**pilH, Protein PilH in Pseudomonas putida**

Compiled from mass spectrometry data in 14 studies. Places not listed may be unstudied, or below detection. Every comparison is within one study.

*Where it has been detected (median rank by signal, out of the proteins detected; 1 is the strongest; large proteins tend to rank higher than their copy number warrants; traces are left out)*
- cultured cells  #990 of 2100 (13 studies, middle half 720 to 1100)

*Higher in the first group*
- gacA deletion vs parent strain [engineered Pseudomonas putida KT2440 strain 2162 cells]: 1.7x (n=4)
- CRISPRi PP_0751+PP_0814+PP_4189 vs control strain [Pseudomonas putida KT2440 CRISPRi strains engineered for isoprenol production]: 1.7x (n=3)
- CRISPRi PP_0812+PP_0813+PP_0814 vs control strain [Pseudomonas putida KT2440 CRISPRi strains engineered for isoprenol production]: 1.6x (n=3)
- CRISPRi PP_0812+PP_0815+PP_4189 vs control strain [Pseudomonas putida KT2440 CRISPRi strains engineered for isoprenol production]: 1.7x (n=3)

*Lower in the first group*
- acetate vs glucose as carbon source [Pseudomonas putida KT2440 wild-type strain cultures]: 5.7x (n=3)
- glucose with acetate vs glucose alone [Pseudomonas putida KT2440 wild-type strain cultures]: 6x (n=3)
- 48 h vs 8 h in deepwell plates [Pseudomonas putida KT2440 engineered strain 2595]: 7x (n=3)
- 0.5 uM PQQ vs DMSO, start-phase culture [Pseudomonas putida KT2440 cells]: 1.8x (n=4)
- 50 uM PQQ vs DMSO, start-phase culture [Pseudomonas putida KT2440 cells]: 3.2x (n=4)
- acetate-evolved clone vs parental strain, both grown in 100 mM acetate [genome-reduced Pseudomonas putida KT2440 SEM1.4 cells grown on acetate minimal medium]: 6.4x (n=4)
- gacA E197K and fabB L77P double mutant vs parental strain, both grown in 100 mM acetate [genome-reduced Pseudomonas putida KT2440 SEM1.4 cells grown on acetate minimal medium]: 2.9x (n=4)